**PF3D7_1144900 (Ras-related protein Rab-6), Plasmodium falciparum [Q8IHR8]**

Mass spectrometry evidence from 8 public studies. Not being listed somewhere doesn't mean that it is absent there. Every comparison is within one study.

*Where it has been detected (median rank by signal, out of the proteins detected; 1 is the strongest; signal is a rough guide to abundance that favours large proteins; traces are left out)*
- gametocytes	no. 77 of 4300 (1 study)
- cultured cells (Plasmodium falciparum with Homo sapiens)	no. 60 of 2500 (1 study)
- asexual blood stage (Plasmodium falciparum with Homo sapiens)	no. 250 of 5900 (1 study)
- stage V gametocytes	no. 170 of 2300 (1 study)
- cultured cells	no. 270 of 3500 (3 studies, 240 to 410)

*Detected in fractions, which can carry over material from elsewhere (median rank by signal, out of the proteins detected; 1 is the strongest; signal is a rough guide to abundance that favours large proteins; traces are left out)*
- gametocytes, 25-35% sucrose fraction	no. 38 of 1600 (1 study)
- gametocytes, 35-45% sucrose fraction	no. 59 of 1700 (1 study)
- gametocytes, 45-60% sucrose fraction	no. 69 of 1700 (1 study)

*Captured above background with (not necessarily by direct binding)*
- probe 1590 pull-down vs DMSO control, in probe pull-downs from saponin-freed Plasmodium falciparum 3D7 blood-stage parasites: quantified only in probe 1590 (n=3)
- probe 1591 pull-down vs DMSO control, in probe pull-downs from saponin-freed Plasmodium falciparum 3D7 blood-stage parasites: quantified only in probe 1591 (n=3)